## TG 12:0_16:1_18:3

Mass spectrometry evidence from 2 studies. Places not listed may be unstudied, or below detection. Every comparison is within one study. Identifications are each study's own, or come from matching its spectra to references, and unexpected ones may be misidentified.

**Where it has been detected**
  CMT27 cells (Canis lupus familiaris): 1 study
  OSA8 cells (Canis lupus familiaris): 1 study
  head (Drosophila melanogaster): 1 study